Phosphosite changes in mouse pancreatic islets after 30 minutes of norepinephrine (rows 1–185 of 370)

Isolated mouse islets were exposed to norepinephrine for 30 minutes in vitro and compared with untreated islets handled the same way. Norepinephrine released from sympathetic nerves acts on islet adrenergic receptors. In beta cells, the α2A receptor couples to inhibitory Gi/Go proteins that lower cAMP and curb insulin secretion. Phosphopeptides were enriched on titanium dioxide after tandem mass tag labelling.

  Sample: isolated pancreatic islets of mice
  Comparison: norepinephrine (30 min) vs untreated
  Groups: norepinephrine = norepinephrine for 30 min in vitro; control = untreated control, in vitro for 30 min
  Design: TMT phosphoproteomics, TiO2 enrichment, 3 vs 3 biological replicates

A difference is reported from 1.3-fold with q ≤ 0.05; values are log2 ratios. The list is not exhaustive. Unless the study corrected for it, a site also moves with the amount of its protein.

Of 11404 phosphorylation sites tested, 45 were higher and 325 lower in “norepinephrine” than in “control”.

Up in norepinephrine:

| gene | residue | accession | log2 fold change | consistent replicates |
| --- | --- | --- | --- | --- |
| Gnao1 | S29 | P18872 | +3.6 | 3/3 |
| Afdn | S188 | Q9QZQ1 | +2.4 | 3/3 |
| Gnai2 | S16 | P08752 | +2.0 | 3/3 |
| Mbp | S16 | P04370 | +1.8 | 3/3 |
| Thrap3 | S743 | Q569Z6 | +1.0 | 3/3 |
| Atp1a1 | S16 | Q8VDN2 | +1.0 | 3/3 |
| Wrnip1 | S465 | Q91XU0 | +0.9 | 3/3 |
| P0C913 | S28 | P0C913 | +0.9 | 3/3 |
| Ranbp2 | S1101 | Q9ERU9 | +0.8 | 3/3 |
| Sytl4 | S490 | Q9R0Q1 | +0.8 | 3/3 |
| Eif4b | S445 | Q8BGD9 | +0.7 | 3/3 |
| Ildr1 | S492 | Q8CBR1 | +0.6 | 3/3 |
| Atp2b4 | S1071 | Q6Q477 | +0.6 | 3/3 |
| Rap1gap2 | S525 | Q5SVL6 | +0.6 | 3/3 |
| Mnx1 | S56 | Q9QZW9 | +0.6 | 3/3 |
| Ctnnd1 | S352 | P30999 | +0.6 | 3/3 |
| Tmed8 | S14 | Q3UHI4 | +0.6 | 3/3 |
| Sowahc | S205 | Q8C0J6 | +0.6 | 3/3 |
| Gorasp2 | T222 | Q99JX3 | +0.6 | 3/3 |
| Akap13 | S1895 | E9Q394 | +0.6 | 3/3 |
| Ap3d1 | S685 | O54774 | +0.6 | 3/3 |
| Tns2 | S33 | Q8CGB6 | +0.6 | 3/3 |
| Spag9 | T226 | Q58A65 | +0.5 | 3/3 |
| Stim2 | S650 | P83093 | +0.5 | 3/3 |
| Tjp2 | Y408 | Q9Z0U1 | +0.5 | 3/3 |
| Inpp5f | S936 | Q8CDA1 | +0.5 | 3/3 |
| H2-K1 | S326 | P14428 | +0.5 | 3/3 |
| Ctnnd1 | S857 | P30999 | +0.5 | 3/3 |
| Arfgef3 | S2096 | Q3UGY8 | +0.5 | 3/3 |
| Mast4 | S1375 | Q811L6 | +0.4 | 3/3 |
| Sf1 | S82 | Q64213 | +0.4 | 3/3 |
| Ildr1 | S490 | Q8CBR1 | +0.4 | 3/3 |
| Map1b | T1629 | P14873 | +0.4 | 3/3 |
| Gpr158 | T939 | Q8C419 | +0.4 | 3/3 |
| Tnik | S740 | P83510 | +0.4 | 3/3 |
| Znf516 | S919 | Q7TSH3 | +0.4 | 3/3 |
| Plekhm1 | S433 | Q7TSI1 | +0.4 | 3/3 |
| Camsap3 | S812 | Q80VC9 | +0.4 | 3/3 |
| Sowahc | S204 | Q8C0J6 | +0.4 | 3/3 |
| Irf6 | S418 | P97431 | +0.4 | 3/3 |
| Polr2a | S1815 | P08775 | +0.4 | 3/3 |
| Tulp4 | S577 | Q9JIL5 | +0.4 | 3/3 |
| Ppme1 | S243 | Q8BVQ5 | +0.4 | 3/3 |
| Frmd4a | S590 | Q8BIE6 | +0.4 | 3/3 |
| Pgcka1 | S47 | Q99K99 | +0.4 | 3/3 |

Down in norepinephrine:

| gene name | site | accession | log2 fold change | consistent replicates |
| --- | --- | --- | --- | --- |
| Arcn1 | S259 | Q5XJY5 | -1.7 | 3/3 |
| Mysm1 | S332 | Q69Z66 | -1.7 | 3/3 |
| Gga2 | S418 | Q6P5E6 | -1.5 | 3/3 |
| Phactr1 | S111 | Q2M3X8 | -1.4 | 3/3 |
| Dis3l2 | S192 | Q8CI75 | -1.3 | 3/3 |
| Deptor | S252 | Q570Y9 | -1.2 | 3/3 |
| Gpsm1 | S567 | Q6IR34 | -1.2 | 3/3 |
| Pcnp | S87 | Q6P8I4 | -1.2 | 3/3 |
| Sec22b | S137 | O08547 | -1.2 | 3/3 |
| Dis3l2 | S194 | Q8CI75 | -1.2 | 3/3 |
| C2cd2l | S426 | Q80X80 | -1.2 | 3/3 |
| Arhgap35 | S1150 | Q91YM2 | -1.1 | 3/3 |
| Pcm1 | S1280 | Q9R0L6 | -1.1 | 3/3 |
| Vps50 | S595 | Q8CI71 | -1.1 | 3/3 |
| Pitpnm1 | S664 | O35954 | -1.1 | 3/3 |
| Serbp1 | S205 | Q9CY58 | -1.0 | 3/3 |
| Arhgap35 | S1153 | Q91YM2 | -1.0 | 3/3 |
| Fxr1 | S492 | Q61584 | -1.0 | 3/3 |
| Cad | S1407 | B2RQC6 | -1.0 | 3/3 |
| Myo18a | S865 | Q9JMH9 | -1.0 | 3/3 |
| Scyl2 | S677 | Q8CFE4 | -1.0 | 3/3 |
| Acin1 | T830 | Q9JIX8 | -1.0 | 3/3 |
| Maco1 | S244 | Q7TQE6 | -1.0 | 3/3 |
| Pcm1 | S1284 | Q9R0L6 | -1.0 | 3/3 |
| Pcm1 | S1287 | Q9R0L6 | -1.0 | 3/3 |
| Gramd2b | S113 | Q6PEM6 | -1.0 | 3/3 |
| Arfgef2 | S1031 | A2A5R2 | -1.0 | 3/3 |
| Gjd2 | S306 | O54851 | -0.9 | 3/3 |
| Arfgef1 | T1078 | G3X9K3 | -0.9 | 3/3 |
| Ube2o | S510 | Q6ZPJ3 | -0.9 | 3/3 |
| Limch1 | T255 | Q3UH68 | -0.9 | 3/3 |
| Dcaf1 | S711 | Q80TR8 | -0.9 | 3/3 |
| Rora | S49 | P51448 | -0.9 | 3/3 |
| Optn | S345 | Q8K3K8 | -0.9 | 3/3 |
| Slc9a7 | T692 | Q8BLV3 | -0.9 | 3/3 |
| Pcm1 | S1301 | Q9R0L6 | -0.9 | 3/3 |
| Gphn | S328 | Q8BUV3 | -0.9 | 3/3 |
| Triqk | S7 | B2B9E1 | -0.9 | 3/3 |
| Gpsm1 | S570 | Q6IR34 | -0.9 | 3/3 |
| Scamp3 | S87 | O35609 | -0.9 | 3/3 |
| Larp4b | S651 | Q6A0A2 | -0.9 | 3/3 |
| Gprasp1 | T827 | Q5U4C1 | -0.8 | 3/3 |
| Farp1 | T24 | F8VPU2 | -0.8 | 3/3 |
| Smarcad1 | S79 | Q04692 | -0.8 | 3/3 |
| Abraxas2 | S286 | Q3TCJ1 | -0.8 | 3/3 |
| Phldb2 | S44 | Q8K1N2 | -0.8 | 3/3 |
| Mapt | S506 | P10637 | -0.8 | 3/3 |
| Ints1 | S13 | Q6P4S8 | -0.8 | 3/3 |
| Klc2 | S551 | O88448 | -0.8 | 3/3 |
| Stxbp5l | S770 | Q5DQR4 | -0.8 | 3/3 |
| Acly | S455 | Q91V92 | -0.8 | 3/3 |
| Iqgap1 | T1434 | Q9JKF1 | -0.8 | 3/3 |
| Zfyve16 | S722 | Q80U44 | -0.8 | 3/3 |
| Spast | S243 | Q9QYY8 | -0.8 | 3/3 |
| Stxbp5l | S771 | Q5DQR4 | -0.8 | 3/3 |
| Brpf1 | T888 and/or S889 | B2RRD7 | -0.8 | 3/3 |
| Glp1r | S432 | O35659 | -0.8 | 3/3 |
| Pde3b | S296 | Q61409 | -0.8 | 3/3 |
| Map7d1 | T455 | A2AJI0 | -0.8 | 3/3 |
| Trp53i11 | S14 | Q4QQM4 | -0.8 | 3/3 |
| Prrc2b | S1070 | Q7TPM1 | -0.8 | 3/3 |
| Rbm17 | S169 | Q8JZX4 | -0.8 | 3/3 |
| Erbin | S1013 | Q80TH2 | -0.8 | 3/3 |
| Snph | S12 | Q80U23 | -0.8 | 3/3 |
| Dock7 | S432 | Q8R1A4 | -0.8 | 3/3 |
| Ubap2l | S513 | Q80X50 | -0.8 | 3/3 |
| Abraxas2 | S284 | Q3TCJ1 | -0.8 | 3/3 |
| Pdcd4 | S313 | Q61823 | -0.8 | 3/3 |
| Rap1gap2 | S580 | Q5SVL6 | -0.8 | 3/3 |
| Slc9a7 | S694 | Q8BLV3 | -0.8 | 3/3 |
| Bahd1 | S61 | Q497V6 | -0.8 | 3/3 |
| Dop1b | S679 | Q3UHQ6 | -0.7 | 3/3 |
| Flnb | S2098 | Q80X90 | -0.7 | 3/3 |
| Fam120c | S974 | Q8C3F2 | -0.7 | 3/3 |
| Cad | S1406 | B2RQC6 | -0.7 | 3/3 |
| Atg2b | T398 | Q80XK6 | -0.7 | 3/3 |
| Cul4a | S10 | Q3TCH7 | -0.7 | 3/3 |
| Tcof1 | S311 | O08784 | -0.7 | 3/3 |
| Elf3 | S274 | Q3UPW2 | -0.7 | 3/3 |
| Wdr37 | S20 | Q8CBE3 | -0.7 | 3/3 |
| Zc3h13 | S25 | E9Q784 | -0.7 | 3/3 |
| Akt1s1 | S184 | Q9D1F4 | -0.7 | 3/3 |
| Slc7a2 | S645 | P18581 | -0.7 | 3/3 |
| Clip2 | S974 | Q9Z0H8 | -0.7 | 3/3 |
| Atxn2l | S503 | Q7TQH0 | -0.7 | 3/3 |
| Ecd | S436 | Q9CS74 | -0.7 | 3/3 |
| Acin1 | S828 | Q9JIX8 | -0.7 | 3/3 |
| Trp53i11 | T16 | Q4QQM4 | -0.7 | 3/3 |
| Klc3 | S431 | Q91W40 | -0.7 | 3/3 |
| Znf516 | S495 | Q7TSH3 | -0.7 | 3/3 |
| Tcof1 | S309 | O08784 | -0.7 | 3/3 |
| Nfic | S273 | P70255 | -0.7 | 3/3 |
| Nt5c2 | S511 | Q3V1L4 | -0.7 | 3/3 |
| Mllt3 | S302 | A2AM29 | -0.7 | 3/3 |
| Synpo | S909 | Q8CC35 | -0.7 | 3/3 |
| Lmnb2 | T421 | P21619 | -0.7 | 3/3 |
| Nelfe | T91 | P19426 | -0.7 | 3/3 |
| Skt | S1550 | A2AQ25 | -0.7 | 3/3 |
| Usp20 | S334 | Q8C6M1 | -0.7 | 3/3 |
| Rps6 | S240 | P62754 | -0.7 | 3/3 |
| Ddhd2 | S447 | Q80Y98 | -0.7 | 3/3 |
| Tns2 | S820 | Q8CGB6 | -0.7 | 3/3 |
| Ei24 | S46 | Q61070 | -0.7 | 3/3 |
| Bod1l | T894 | E9Q6J5 | -0.7 | 3/3 |
| Tbc1d23 | S521 | Q8K0F1 | -0.7 | 3/3 |
| Tmem163 | S56 | Q8C996 | -0.7 | 3/3 |
| Misp | S441 | Q9D279 | -0.7 | 3/3 |
| Synpr | S221 | Q8BGN8 | -0.7 | 3/3 |
| Farp1 | S1041 | F8VPU2 | -0.7 | 3/3 |
| Rps6 | S236 | P62754 | -0.7 | 3/3 |
| Ccser1 | T465 | Q8C0C4 | -0.7 | 3/3 |
| Fam120c | S971 | Q8C3F2 | -0.6 | 3/3 |
| Map7d1 | S454 | A2AJI0 | -0.6 | 3/3 |
| Cdk16 | S110 | Q04735 | -0.6 | 3/3 |
| Fndc3a | S244 | Q8BX90 | -0.6 | 3/3 |
| Ptpra | S180 | P18052 | -0.6 | 3/3 |
| Arfgef1 | S1076 | G3X9K3 | -0.6 | 3/3 |
| Ddx17 | S520 | Q501J6 | -0.6 | 3/3 |
| Pfkl | T773 | P12382 | -0.6 | 3/3 |
| Cmtm4 | T192 | Q8CJ61 | -0.6 | 3/3 |
| Acin1 | S825 | Q9JIX8 | -0.6 | 3/3 |
| Zc3h14 | S662 | Q8BJ05 | -0.6 | 3/3 |
| Atg16l1 | S287 | Q8C0J2 | -0.6 | 3/3 |
| Arfgap3 | S231 | Q9D8S3 | -0.6 | 3/3 |
| Pdap1 | S176 | Q3UHX2 | -0.6 | 3/3 |
| Als2 | S1446 | Q920R0 | -0.6 | 3/3 |
| Plcl2 | S124 | Q8K394 | -0.6 | 3/3 |
| Rps6 | T241 | P62754 | -0.6 | 3/3 |
| Rab3ip | S111 | Q68EF0 | -0.6 | 3/3 |
| Arfgef3 | S2072 | Q3UGY8 | -0.6 | 3/3 |
| Cep170 | S1152 | Q6A065 | -0.6 | 3/3 |
| Klf13 | S157 | Q9JJZ6 | -0.6 | 3/3 |
| Srp14 | S45 | P16254 | -0.6 | 3/3 |
| Map2 | S1544 | P20357 | -0.6 | 3/3 |
| Cep170 | S950 | Q6A065 | -0.6 | 3/3 |
| Akt1s1 | S248 | Q9D1F4 | -0.6 | 3/3 |
| Larp4b | S500 | Q6A0A2 | -0.6 | 3/3 |
| Limch1 | S377 | Q3UH68 | -0.6 | 3/3 |
| Kif3a | S689 | P28741 | -0.6 | 3/3 |
| Rere | S582 | Q80TZ9 | -0.6 | 3/3 |

Among the largest gains are N-terminal serines of the Gαo and Gαi2 subunits, the G proteins that carry α2-adrenergic signals. More sites lose phosphate than gain it, including sites on Arf guanine-nucleotide exchange factors (Arfgef1, Arfgef2), Pcm1 and the beta-cell gap-junction protein connexin 36 (Gjd2 S306). Myelin basic protein phosphorylation likely reflects nerve fibres carried along within the isolated islets.